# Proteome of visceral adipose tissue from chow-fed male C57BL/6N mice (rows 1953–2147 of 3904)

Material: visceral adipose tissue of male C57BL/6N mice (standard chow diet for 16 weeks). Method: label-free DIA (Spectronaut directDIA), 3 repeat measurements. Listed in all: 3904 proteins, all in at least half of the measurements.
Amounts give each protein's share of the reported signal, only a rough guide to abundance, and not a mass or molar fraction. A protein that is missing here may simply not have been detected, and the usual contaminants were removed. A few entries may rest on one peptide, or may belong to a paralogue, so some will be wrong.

{"Rank": 1953, "Gene": "C9", "Protein": "Complement component C9", "Amount (ppm)": 33, "Found in": "3/3"}
{"Rank": 1954, "Gene": "Xpnpep1", "Protein": "Xaa-Pro aminopeptidase 1", "Amount (ppm)": 33, "Found in": "3/3"}
{"Rank": 1955, "Gene": "Abcd3", "Protein": "ATP-binding cassette sub-family D member 3", "Amount (ppm)": 33, "Found in": "3/3"}
{"Rank": 1956, "Gene": "Washc1", "Protein": "WASH complex subunit 1", "Amount (ppm)": 33, "Found in": "3/3"}
{"Rank": 1957, "Gene": "Plekho2", "Protein": "Pleckstrin homology domain-containing family O member 2", "Amount (ppm)": 33, "Found in": "3/3"}
{"Rank": 1958, "Gene": "Cnot2", "Protein": "CCR4-NOT transcription complex subunit 2", "Amount (ppm)": 33, "Found in": "3/3"}
{"Rank": 1959, "Gene": "Ndufb3", "Protein": "NADH dehydrogenase [ubiquinone] 1 beta subcomplex subunit 3", "Amount (ppm)": 33, "Found in": "3/3"}
{"Rank": 1960, "Gene": "Git1", "Protein": "ARF GTPase-activating protein GIT1", "Amount (ppm)": 33, "Found in": "3/3"}
{"Rank": 1961, "Gene": "Tmx3", "Protein": "Protein disulfide-isomerase TMX3", "Amount (ppm)": 33, "Found in": "3/3"}
{"Rank": 1962, "Gene": "Eif1", "Protein": "Eukaryotic translation initiation factor 1", "Amount (ppm)": 33, "Found in": "3/3"}
{"Rank": 1963, "Gene": "Lemd2", "Protein": "LEM domain-containing protein 2", "Amount (ppm)": 33, "Found in": "3/3"}
{"Rank": 1964, "Gene": "Aip", "Protein": "AH receptor-interacting protein", "Amount (ppm)": 33, "Found in": "3/3"}
{"Rank": 1965, "Gene": "Adprh", "Protein": "ADP-ribosylhydrolase ARH1", "Amount (ppm)": 32, "Found in": "3/3"}
{"Rank": 1966, "Gene": "Polr2e", "Protein": "DNA-directed RNA polymerases I, II, and III subunit RPABC1", "Amount (ppm)": 32, "Found in": "3/3"}
{"Rank": 1967, "Gene": "Nup54", "Protein": "Nuclear pore complex protein Nup54", "Amount (ppm)": 32, "Found in": "3/3"}
{"Rank": 1968, "Gene": "Gspt2", "Protein": "Eukaryotic peptide chain release factor GTP-binding subunit ERF3B", "Amount (ppm)": 32, "Found in": "3/3"}
{"Rank": 1969, "Gene": "Sqor", "Protein": "Sulfide:quinone oxidoreductase, mitochondrial", "Amount (ppm)": 32, "Found in": "3/3"}
{"Rank": 1970, "Gene": "Rps9", "Protein": "Small ribosomal subunit protein uS4", "Amount (ppm)": 32, "Found in": "3/3"}
{"Rank": 1971, "Gene": "Ndufa9", "Protein": "NADH dehydrogenase [ubiquinone] 1 alpha subcomplex subunit 9, mitochondrial", "Amount (ppm)": 32, "Found in": "3/3"}
{"Rank": 1972, "Gene": "Svil", "Protein": "Supervillin", "Amount (ppm)": 32, "Found in": "3/3"}
{"Rank": 1973, "Gene": "Blmh", "Protein": "Bleomycin hydrolase", "Amount (ppm)": 32, "Found in": "3/3"}
{"Rank": 1974, "Gene": "Sf1", "Protein": "Splicing factor 1", "Amount (ppm)": 32, "Found in": "3/3"}
{"Rank": 1975, "Gene": "Tns2", "Protein": "Tensin-2", "Amount (ppm)": 32, "Found in": "3/3"}
{"Rank": 1976, "Gene": "Tlr13", "Protein": "Toll-like receptor 13", "Amount (ppm)": 32, "Found in": "3/3"}
{"Rank": 1977, "Gene": "Itsn2", "Protein": "Intersectin-2", "Amount (ppm)": 32, "Found in": "3/3"}
{"Rank": 1978, "Gene": "Mad1l1", "Protein": "Mitotic spindle assembly checkpoint protein MAD1", "Amount (ppm)": 32, "Found in": "3/3"}
{"Rank": 1979, "Gene": "Ube2j1", "Protein": "Ubiquitin-conjugating enzyme E2 J1", "Amount (ppm)": 32, "Found in": "3/3"}
{"Rank": 1980, "Gene": "Rpl9", "Protein": "Large ribosomal subunit protein uL6", "Amount (ppm)": 32, "Found in": "3/3"}
{"Rank": 1981, "Gene": "Slc2a4", "Protein": "Solute carrier family 2, facilitated glucose transporter member 4", "Amount (ppm)": 32, "Found in": "3/3"}
{"Rank": 1982, "Gene": "Ubqln1", "Protein": "Ubiquilin-1", "Amount (ppm)": 32, "Found in": "3/3"}
{"Rank": 1983, "Gene": "Picalm", "Protein": "Phosphatidylinositol-binding clathrin assembly protein", "Amount (ppm)": 32, "Found in": "3/3"}
{"Rank": 1984, "Gene": "Scrn3", "Protein": "Secernin-3", "Amount (ppm)": 32, "Found in": "3/3"}
{"Rank": 1985, "Gene": "Itga1", "Protein": "Integrin alpha-1", "Amount (ppm)": 32, "Found in": "3/3"}
{"Rank": 1986, "Gene": "Rbm39", "Protein": "RNA-binding protein 39", "Amount (ppm)": 32, "Found in": "3/3"}
{"Rank": 1987, "Gene": "Emilin1", "Protein": "EMILIN-1", "Amount (ppm)": 32, "Found in": "3/3"}
{"Rank": 1988, "Gene": "Mfap2", "Protein": "Microfibrillar-associated protein 2", "Amount (ppm)": 32, "Found in": "3/3"}
{"Rank": 1989, "Gene": "Pfdn1", "Protein": "Prefoldin subunit 1", "Amount (ppm)": 32, "Found in": "3/3"}
{"Rank": 1990, "Gene": "Sae1", "Protein": "SUMO-activating enzyme subunit 1", "Amount (ppm)": 32, "Found in": "3/3"}
{"Rank": 1991, "Gene": "Dnajc10", "Protein": "DnaJ homolog subfamily C member 10", "Amount (ppm)": 32, "Found in": "3/3"}
{"Rank": 1992, "Gene": "Necap2", "Protein": "Adaptin ear-binding coat-associated protein 2", "Amount (ppm)": 32, "Found in": "3/3"}
{"Rank": 1993, "Gene": "Dlgap4", "Protein": "Disks large-associated protein 4", "Amount (ppm)": 32, "Found in": "3/3"}
{"Rank": 1994, "Gene": "Mtfr1l", "Protein": "Mitochondrial fission regulator 1-like", "Amount (ppm)": 32, "Found in": "3/3"}
{"Rank": 1995, "Gene": "Ide", "Protein": "Insulin-degrading enzyme", "Amount (ppm)": 32, "Found in": "3/3"}
{"Rank": 1996, "Gene": "Ppp1r14a", "Protein": "Protein phosphatase 1 regulatory subunit 14A", "Amount (ppm)": 32, "Found in": "3/3"}
{"Rank": 1997, "Gene": "Eif5b", "Protein": "Eukaryotic translation initiation factor 5B", "Amount (ppm)": 32, "Found in": "3/3"}
{"Rank": 1998, "Gene": "Psmg1", "Protein": "Proteasome assembly chaperone 1", "Amount (ppm)": 32, "Found in": "3/3"}
{"Rank": 1999, "Gene": "Basp1", "Protein": "Brain acid soluble protein 1", "Amount (ppm)": 32, "Found in": "3/3"}
{"Rank": 2000, "Gene": "Dhrs1", "Protein": "Dehydrogenase/reductase SDR family member 1", "Amount (ppm)": 32, "Found in": "3/3"}
{"Rank": 2001, "Gene": "Naalad2", "Protein": "N-acetylated-alpha-linked acidic dipeptidase 2", "Amount (ppm)": 32, "Found in": "3/3"}
{"Rank": 2002, "Gene": "Ceacam10", "Protein": "Cell adhesion molecule CEACAM10", "Amount (ppm)": 31, "Found in": "3/3"}
{"Rank": 2003, "Gene": "Wipi2", "Protein": "WD repeat domain phosphoinositide-interacting protein 2", "Amount (ppm)": 31, "Found in": "3/3"}
{"Rank": 2004, "Gene": "Rab21", "Protein": "Ras-related protein Rab-21", "Amount (ppm)": 31, "Found in": "3/3"}
{"Rank": 2005, "Gene": "Endog", "Protein": "Endonuclease G, mitochondrial", "Amount (ppm)": 31, "Found in": "3/3"}
{"Rank": 2006, "Gene": "Lcn2", "Protein": "Neutrophil gelatinase-associated lipocalin", "Amount (ppm)": 31, "Found in": "3/3"}
{"Rank": 2007, "Gene": "Myom3", "Protein": "Myomesin-3", "Amount (ppm)": 31, "Found in": "2/3"}
{"Rank": 2008, "Gene": "Gripap1", "Protein": "GRIP1-associated protein 1", "Amount (ppm)": 31, "Found in": "3/3"}
{"Rank": 2009, "Gene": "Fkbp15", "Protein": "FK506-binding protein 15", "Amount (ppm)": 31, "Found in": "3/3"}
{"Rank": 2010, "Gene": "Hk2", "Protein": "Hexokinase-2", "Amount (ppm)": 31, "Found in": "3/3"}
{"Rank": 2011, "Gene": "Dnali1", "Protein": "Axonemal dynein light intermediate polypeptide 1", "Amount (ppm)": 31, "Found in": "3/3"}
{"Rank": 2012, "Gene": "Sult1a1", "Protein": "Sulfotransferase 1A1", "Amount (ppm)": 31, "Found in": "3/3"}
{"Rank": 2013, "Gene": "Ppih", "Protein": "Peptidyl-prolyl cis-trans isomerase H", "Amount (ppm)": 31, "Found in": "3/3"}
{"Rank": 2014, "Gene": "Slc35f2", "Protein": "Solute carrier family 35 member F2", "Amount (ppm)": 31, "Found in": "3/3"}
{"Rank": 2015, "Gene": "Clic4", "Protein": "Chloride intracellular channel protein 4", "Amount (ppm)": 31, "Found in": "3/3"}
{"Rank": 2016, "Gene": "Rbp1", "Protein": "Retinol-binding protein 1", "Amount (ppm)": 31, "Found in": "3/3"}
{"Rank": 2017, "Gene": "Coasy", "Protein": "Bifunctional coenzyme A synthase", "Amount (ppm)": 31, "Found in": "3/3"}
{"Rank": 2018, "Gene": "Cstf2", "Protein": "Cleavage stimulation factor subunit 2", "Amount (ppm)": 31, "Found in": "3/3"}
{"Rank": 2019, "Gene": "Ndufb6", "Protein": "NADH dehydrogenase [ubiquinone] 1 beta subcomplex subunit 6", "Amount (ppm)": 31, "Found in": "3/3"}
{"Rank": 2020, "Gene": "Hnrnpa0", "Protein": "Heterogeneous nuclear ribonucleoprotein A0", "Amount (ppm)": 31, "Found in": "3/3"}
{"Rank": 2021, "Gene": "Emc8", "Protein": "ER membrane protein complex subunit 8", "Amount (ppm)": 31, "Found in": "3/3"}
{"Rank": 2022, "Gene": "Rab2a", "Protein": "Ras-related protein Rab-2A", "Amount (ppm)": 31, "Found in": "3/3"}
{"Rank": 2023, "Gene": "Fam3c", "Protein": "Protein FAM3C", "Amount (ppm)": 31, "Found in": "3/3"}
{"Rank": 2024, "Gene": "Safb2", "Protein": "Scaffold attachment factor B2", "Amount (ppm)": 31, "Found in": "3/3"}
{"Rank": 2025, "Gene": "Epb41l1", "Protein": "Band 4.1-like protein 1", "Amount (ppm)": 31, "Found in": "3/3"}
{"Rank": 2026, "Gene": "Efhc1", "Protein": "EF-hand domain-containing protein 1", "Amount (ppm)": 31, "Found in": "3/3"}
{"Rank": 2027, "Gene": "Adpgk", "Protein": "ADP-dependent glucokinase", "Amount (ppm)": 31, "Found in": "3/3"}
{"Rank": 2028, "Gene": "Klhdc7a", "Protein": "Kelch domain-containing protein 7A", "Amount (ppm)": 31, "Found in": "3/3"}
{"Rank": 2029, "Gene": "Prkra", "Protein": "Interferon-inducible double-stranded RNA-dependent protein kinase activator A", "Amount (ppm)": 31, "Found in": "3/3"}
{"Rank": 2030, "Gene": "Mpc1", "Protein": "Mitochondrial pyruvate carrier 1", "Amount (ppm)": 31, "Found in": "3/3"}
{"Rank": 2031, "Gene": "Mcts1", "Protein": "Malignant T-cell-amplified sequence 1", "Amount (ppm)": 31, "Found in": "3/3"}
{"Rank": 2032, "Gene": "Psma2", "Protein": "Proteasome subunit alpha type-2", "Amount (ppm)": 31, "Found in": "3/3"}
{"Rank": 2033, "Gene": "Ikbip", "Protein": "Inhibitor of nuclear factor kappa-B kinase-interacting protein", "Amount (ppm)": 30, "Found in": "3/3"}
{"Rank": 2034, "Gene": "Wasl", "Protein": "Actin nucleation-promoting factor WASL", "Amount (ppm)": 30, "Found in": "3/3"}
{"Rank": 2035, "Gene": "Igsf8", "Protein": "Immunoglobulin superfamily member 8", "Amount (ppm)": 30, "Found in": "3/3"}
{"Rank": 2036, "Gene": "Actl6a", "Protein": "Actin-like protein 6A", "Amount (ppm)": 30, "Found in": "3/3"}
{"Rank": 2037, "Gene": "Cspg4", "Protein": "Chondroitin sulfate proteoglycan 4", "Amount (ppm)": 30, "Found in": "3/3"}
{"Rank": 2038, "Gene": "Gigyf2", "Protein": "GRB10-interacting GYF protein 2", "Amount (ppm)": 30, "Found in": "3/3"}
{"Rank": 2039, "Gene": "Alyref", "Protein": "THO complex subunit 4", "Amount (ppm)": 30, "Found in": "3/3"}
{"Rank": 2040, "Gene": "Dctn4", "Protein": "Dynactin subunit 4", "Amount (ppm)": 30, "Found in": "3/3"}
{"Rank": 2041, "Gene": "Rab34", "Protein": "Ras-related protein Rab-34", "Amount (ppm)": 30, "Found in": "3/3"}
{"Rank": 2042, "Gene": "Vps4b", "Protein": "Vacuolar protein sorting-associated protein 4B", "Amount (ppm)": 30, "Found in": "3/3"}
{"Rank": 2043, "Gene": "Cenpv", "Protein": "Centromere protein V", "Amount (ppm)": 30, "Found in": "3/3"}
{"Rank": 2044, "Gene": "Rbms1", "Protein": "RNA-binding motif, single-stranded-interacting protein 1", "Amount (ppm)": 30, "Found in": "3/3"}
{"Rank": 2045, "Gene": "Ssbp1", "Protein": "Single-stranded DNA-binding protein, mitochondrial", "Amount (ppm)": 30, "Found in": "3/3"}
{"Rank": 2046, "Gene": "Ctsc", "Protein": "Dipeptidyl peptidase 1", "Amount (ppm)": 30, "Found in": "3/3"}
{"Rank": 2047, "Gene": "P2rx4", "Protein": "P2X purinoceptor 4", "Amount (ppm)": 30, "Found in": "2/3"}
{"Rank": 2048, "Gene": "Fabp9", "Protein": "Fatty acid-binding protein 9", "Amount (ppm)": 30, "Found in": "3/3"}
{"Rank": 2049, "Gene": "Commd3", "Protein": "COMM domain-containing protein 3", "Amount (ppm)": 30, "Found in": "3/3"}
{"Rank": 2050, "Gene": "Mdp1", "Protein": "Magnesium-dependent phosphatase 1", "Amount (ppm)": 30, "Found in": "3/3"}
{"Rank": 2051, "Gene": "Ifi35", "Protein": "Interferon-induced 35 kDa protein homolog", "Amount (ppm)": 30, "Found in": "3/3"}
{"Rank": 2052, "Gene": "Mavs", "Protein": "Mitochondrial antiviral-signaling protein", "Amount (ppm)": 30, "Found in": "3/3"}
{"Rank": 2053, "Gene": "Prmt5", "Protein": "Protein arginine N-methyltransferase 5", "Amount (ppm)": 30, "Found in": "3/3"}
{"Rank": 2054, "Gene": "Macrod1", "Protein": "ADP-ribose glycohydrolase MACROD1", "Amount (ppm)": 30, "Found in": "3/3"}
{"Rank": 2055, "Gene": "Dnajb4", "Protein": "DnaJ homolog subfamily B member 4", "Amount (ppm)": 30, "Found in": "3/3"}
{"Rank": 2056, "Gene": "Itih3", "Protein": "Inter-alpha-trypsin inhibitor heavy chain H3", "Amount (ppm)": 30, "Found in": "3/3"}
{"Rank": 2057, "Gene": "Stk24", "Protein": "Serine/threonine-protein kinase 24", "Amount (ppm)": 30, "Found in": "3/3"}
{"Rank": 2058, "Gene": "Plxnb2", "Protein": "Plexin-B2", "Amount (ppm)": 30, "Found in": "3/3"}
{"Rank": 2059, "Gene": "Pgam5", "Protein": "Serine/threonine-protein phosphatase PGAM5, mitochondrial", "Amount (ppm)": 30, "Found in": "3/3"}
{"Rank": 2060, "Gene": "Alg2", "Protein": "Alpha-1,3/1,6-mannosyltransferase ALG2", "Amount (ppm)": 30, "Found in": "3/3"}
{"Rank": 2061, "Gene": "Apex1", "Protein": "DNA repair nuclease/redox regulator APEX1", "Amount (ppm)": 30, "Found in": "3/3"}
{"Rank": 2062, "Gene": "Sp100", "Protein": "Nuclear autoantigen Sp-100", "Amount (ppm)": 30, "Found in": "3/3"}
{"Rank": 2063, "Gene": "Retnla", "Protein": "Resistin-like alpha", "Amount (ppm)": 30, "Found in": "3/3"}
{"Rank": 2064, "Gene": "Ccar2", "Protein": "Cell cycle and apoptosis regulator protein 2", "Amount (ppm)": 30, "Found in": "3/3"}
{"Rank": 2065, "Gene": "Mat1a", "Protein": "S-adenosylmethionine synthase isoform type-1", "Amount (ppm)": 30, "Found in": "3/3"}
{"Rank": 2066, "Gene": "Rras2", "Protein": "Ras-related protein R-Ras2", "Amount (ppm)": 30, "Found in": "3/3"}
{"Rank": 2067, "Gene": "Hacl1", "Protein": "2-hydroxyacyl-CoA lyase 1", "Amount (ppm)": 30, "Found in": "3/3"}
{"Rank": 2068, "Gene": "Camk2d", "Protein": "Calcium/calmodulin-dependent protein kinase type II subunit delta", "Amount (ppm)": 30, "Found in": "3/3"}
{"Rank": 2069, "Gene": "Son", "Protein": "Protein SON", "Amount (ppm)": 30, "Found in": "3/3"}
{"Rank": 2070, "Gene": "Uaca", "Protein": "Uveal autoantigen with coiled-coil domains and ankyrin repeats", "Amount (ppm)": 30, "Found in": "3/3"}
{"Rank": 2071, "Gene": "Rmdn1", "Protein": "Regulator of microtubule dynamics protein 1", "Amount (ppm)": 30, "Found in": "3/3"}
{"Rank": 2072, "Gene": "Fhl3", "Protein": "Four and a half LIM domains protein 3", "Amount (ppm)": 30, "Found in": "3/3"}
{"Rank": 2073, "Gene": "Enah", "Protein": "Protein enabled homolog", "Amount (ppm)": 30, "Found in": "3/3"}
{"Rank": 2074, "Gene": "Nhlrc2", "Protein": "NHL repeat-containing protein 2", "Amount (ppm)": 30, "Found in": "3/3"}
{"Rank": 2075, "Gene": "Slain2", "Protein": "SLAIN motif-containing protein 2", "Amount (ppm)": 30, "Found in": "3/3"}
{"Rank": 2076, "Gene": "Ugt1a6", "Protein": "UDP-glucuronosyltransferase 1A6", "Amount (ppm)": 30, "Found in": "3/3"}
{"Rank": 2077, "Gene": "Lgmn", "Protein": "Legumain", "Amount (ppm)": 30, "Found in": "3/3"}
{"Rank": 2078, "Gene": "Hspa14", "Protein": "Heat shock 70 kDa protein 14", "Amount (ppm)": 30, "Found in": "3/3"}
{"Rank": 2079, "Gene": "Psmd10", "Protein": "26S proteasome non-ATPase regulatory subunit 10", "Amount (ppm)": 30, "Found in": "3/3"}
{"Rank": 2080, "Gene": "Tpt1", "Protein": "Translationally-controlled tumor protein", "Amount (ppm)": 29, "Found in": "3/3"}
{"Rank": 2081, "Gene": "Sf3a1", "Protein": "Splicing factor 3A subunit 1", "Amount (ppm)": 29, "Found in": "3/3"}
{"Rank": 2082, "Gene": "Ubl4a", "Protein": "Ubiquitin-like protein 4A", "Amount (ppm)": 29, "Found in": "3/3"}
{"Rank": 2083, "Gene": "Stt3b", "Protein": "Dolichyl-diphosphooligosaccharide--protein glycosyltransferase subunit STT3B", "Amount (ppm)": 29, "Found in": "3/3"}
{"Rank": 2084, "Gene": "Arfgap1", "Protein": "ADP-ribosylation factor GTPase-activating protein 1", "Amount (ppm)": 29, "Found in": "3/3"}
{"Rank": 2085, "Gene": "Psmb3", "Protein": "Proteasome subunit beta type-3", "Amount (ppm)": 29, "Found in": "3/3"}
{"Rank": 2086, "Gene": "Gltp", "Protein": "Glycolipid transfer protein", "Amount (ppm)": 29, "Found in": "3/3"}
{"Rank": 2087, "Gene": "Acrbp", "Protein": "Acrosin-binding protein", "Amount (ppm)": 29, "Found in": "3/3"}
{"Rank": 2088, "Gene": "Mrc1", "Protein": "Macrophage mannose receptor 1", "Amount (ppm)": 29, "Found in": "3/3"}
{"Rank": 2089, "Gene": "Ank1", "Protein": "Ankyrin-1", "Amount (ppm)": 29, "Found in": "3/3"}
{"Rank": 2090, "Gene": "Inpp1", "Protein": "Inositol polyphosphate 1-phosphatase", "Amount (ppm)": 29, "Found in": "3/3"}
{"Rank": 2091, "Gene": "Top1", "Protein": "DNA topoisomerase 1", "Amount (ppm)": 29, "Found in": "3/3"}
{"Rank": 2092, "Gene": "Hspa12b", "Protein": "Heat shock 70 kDa protein 12B", "Amount (ppm)": 29, "Found in": "3/3"}
{"Rank": 2093, "Gene": "Ddx19a", "Protein": "ATP-dependent RNA helicase DDX19A", "Amount (ppm)": 29, "Found in": "3/3"}
{"Rank": 2094, "Gene": "Vapa", "Protein": "Vesicle-associated membrane protein-associated protein A", "Amount (ppm)": 29, "Found in": "3/3"}
{"Rank": 2095, "Gene": "P01801", "Protein": "Ig heavy chain V-III region J606", "Amount (ppm)": 29, "Found in": "3/3"}
{"Rank": 2096, "Gene": "H2-Aa", "Protein": "H-2 class II histocompatibility antigen, A-B alpha chain", "Amount (ppm)": 29, "Found in": "3/3"}
{"Rank": 2097, "Gene": "Mme", "Protein": "Neprilysin", "Amount (ppm)": 29, "Found in": "3/3"}
{"Rank": 2098, "Gene": "Cfp", "Protein": "Properdin", "Amount (ppm)": 29, "Found in": "3/3"}
{"Rank": 2099, "Gene": "P04940", "Protein": "Ig kappa chain V-VI region NQ2-17.4.1", "Amount (ppm)": 29, "Found in": "3/3"}
{"Rank": 2100, "Gene": "Jmjd7", "Protein": "Bifunctional peptidase and (3S)-lysyl hydroxylase Jmjd7", "Amount (ppm)": 29, "Found in": "3/3"}
{"Rank": 2101, "Gene": "Steap3", "Protein": "Metalloreductase STEAP3", "Amount (ppm)": 29, "Found in": "3/3"}
{"Rank": 2102, "Gene": "Enoph1", "Protein": "Enolase-phosphatase E1", "Amount (ppm)": 29, "Found in": "3/3"}
{"Rank": 2103, "Gene": "Thoc3", "Protein": "THO complex subunit 3", "Amount (ppm)": 29, "Found in": "3/3"}
{"Rank": 2104, "Gene": "Oxr1", "Protein": "Oxidation resistance protein 1", "Amount (ppm)": 29, "Found in": "3/3"}
{"Rank": 2105, "Gene": "Amdhd2", "Protein": "N-acetylglucosamine-6-phosphate deacetylase", "Amount (ppm)": 29, "Found in": "3/3"}
{"Rank": 2106, "Gene": "Slc25a22", "Protein": "Mitochondrial glutamate carrier 1", "Amount (ppm)": 29, "Found in": "2/3"}
{"Rank": 2107, "Gene": "Timm50", "Protein": "Mitochondrial import inner membrane translocase subunit TIM50", "Amount (ppm)": 29, "Found in": "3/3"}
{"Rank": 2108, "Gene": "Manba", "Protein": "Beta-mannosidase", "Amount (ppm)": 29, "Found in": "3/3"}
{"Rank": 2109, "Gene": "Ppp2r5a", "Protein": "Serine/threonine-protein phosphatase 2A 56 kDa regulatory subunit alpha isoform", "Amount (ppm)": 29, "Found in": "3/3"}
{"Rank": 2110, "Gene": "Hip1", "Protein": "Huntingtin-interacting protein 1", "Amount (ppm)": 29, "Found in": "3/3"}
{"Rank": 2111, "Gene": "Get4", "Protein": "Golgi to ER traffic protein 4 homolog", "Amount (ppm)": 29, "Found in": "3/3"}
{"Rank": 2112, "Gene": "Sec16a", "Protein": "Protein transport protein Sec16A", "Amount (ppm)": 29, "Found in": "3/3"}
{"Rank": 2113, "Gene": "Clpx", "Protein": "ATP-dependent clpX-like chaperone, mitochondrial", "Amount (ppm)": 29, "Found in": "3/3"}
{"Rank": 2114, "Gene": "Gstt1", "Protein": "Glutathione S-transferase theta-1", "Amount (ppm)": 29, "Found in": "3/3"}
{"Rank": 2115, "Gene": "Abat", "Protein": "4-aminobutyrate aminotransferase, mitochondrial", "Amount (ppm)": 29, "Found in": "3/3"}
{"Rank": 2116, "Gene": "Bles03", "Protein": "UPF0696 protein C11orf68 homolog", "Amount (ppm)": 29, "Found in": "3/3"}
{"Rank": 2117, "Gene": "Upk3b", "Protein": "Uroplakin-3b", "Amount (ppm)": 29, "Found in": "3/3"}
{"Rank": 2118, "Gene": "Bola2", "Protein": "BolA-like protein 2", "Amount (ppm)": 29, "Found in": "3/3"}
{"Rank": 2119, "Gene": "Atxn2l", "Protein": "Ataxin-2-like protein", "Amount (ppm)": 28, "Found in": "3/3"}
{"Rank": 2120, "Gene": "Rcc1", "Protein": "Regulator of chromosome condensation", "Amount (ppm)": 28, "Found in": "3/3"}
{"Rank": 2121, "Gene": "Mark2", "Protein": "Serine/threonine-protein kinase MARK2", "Amount (ppm)": 28, "Found in": "3/3"}
{"Rank": 2122, "Gene": "Nop56", "Protein": "Nucleolar protein 56", "Amount (ppm)": 28, "Found in": "2/3"}
{"Rank": 2123, "Gene": "Hfe", "Protein": "Hereditary hemochromatosis protein homolog", "Amount (ppm)": 28, "Found in": "3/3"}
{"Rank": 2124, "Gene": "Preb", "Protein": "Guanine nucleotide-exchange factor SEC12", "Amount (ppm)": 28, "Found in": "3/3"}
{"Rank": 2125, "Gene": "Rpl36", "Protein": "Large ribosomal subunit protein eL36", "Amount (ppm)": 28, "Found in": "3/3"}
{"Rank": 2126, "Gene": "Trappc12", "Protein": "Trafficking protein particle complex subunit 12", "Amount (ppm)": 28, "Found in": "3/3"}
{"Rank": 2127, "Gene": "Vps13c", "Protein": "Intermembrane lipid transfer protein VPS13C", "Amount (ppm)": 28, "Found in": "3/3"}
{"Rank": 2128, "Gene": "Kyat1", "Protein": "Kynurenine--oxoglutarate transaminase 1", "Amount (ppm)": 28, "Found in": "3/3"}
{"Rank": 2129, "Gene": "Dync1li1", "Protein": "Cytoplasmic dynein 1 light intermediate chain 1", "Amount (ppm)": 28, "Found in": "3/3"}
{"Rank": 2130, "Gene": "Q8C3W1", "Protein": "Uncharacterized protein C1orf198 homolog", "Amount (ppm)": 28, "Found in": "3/3"}
{"Rank": 2131, "Gene": "Snx1", "Protein": "Sorting nexin-1", "Amount (ppm)": 28, "Found in": "3/3"}
{"Rank": 2132, "Gene": "Ifngr1", "Protein": "Interferon gamma receptor 1", "Amount (ppm)": 28, "Found in": "3/3"}
{"Rank": 2133, "Gene": "Pdcd4", "Protein": "Programmed cell death protein 4", "Amount (ppm)": 28, "Found in": "3/3"}
{"Rank": 2134, "Gene": "Gpx7", "Protein": "Glutathione peroxidase 7", "Amount (ppm)": 28, "Found in": "3/3"}
{"Rank": 2135, "Gene": "Ssrp1", "Protein": "FACT complex subunit SSRP1", "Amount (ppm)": 28, "Found in": "3/3"}
{"Rank": 2136, "Gene": "Trim32", "Protein": "E3 ubiquitin-protein ligase TRIM32", "Amount (ppm)": 28, "Found in": "3/3"}
{"Rank": 2137, "Gene": "Mlf2", "Protein": "Myeloid leukemia factor 2", "Amount (ppm)": 28, "Found in": "3/3"}
{"Rank": 2138, "Gene": "Cops2", "Protein": "COP9 signalosome complex subunit 2", "Amount (ppm)": 28, "Found in": "3/3"}
{"Rank": 2139, "Gene": "Trappc6b", "Protein": "Trafficking protein particle complex subunit 6B", "Amount (ppm)": 28, "Found in": "3/3"}
{"Rank": 2140, "Gene": "Fip1l1", "Protein": "Pre-mRNA 3'-end-processing factor FIP1", "Amount (ppm)": 28, "Found in": "3/3"}
{"Rank": 2141, "Gene": "Atp5pf", "Protein": "ATP synthase peripheral stalk subunit F6, mitochondrial", "Amount (ppm)": 28, "Found in": "3/3"}
{"Rank": 2142, "Gene": "Ncbp3", "Protein": "Nuclear cap-binding protein subunit 3", "Amount (ppm)": 28, "Found in": "3/3"}
{"Rank": 2143, "Gene": "Ndufaf2", "Protein": "NADH dehydrogenase [ubiquinone] 1 alpha subcomplex assembly factor 2", "Amount (ppm)": 28, "Found in": "3/3"}
{"Rank": 2144, "Gene": "Diaph1", "Protein": "Protein diaphanous homolog 1", "Amount (ppm)": 28, "Found in": "3/3"}
{"Rank": 2145, "Gene": "Grn", "Protein": "Progranulin", "Amount (ppm)": 28, "Found in": "3/3"}
{"Rank": 2146, "Gene": "Plaa", "Protein": "Phospholipase A-2-activating protein", "Amount (ppm)": 28, "Found in": "3/3"}
{"Rank": 2147, "Gene": "Ppp1r18", "Protein": "Phostensin", "Amount (ppm)": 28, "Found in": "3/3"}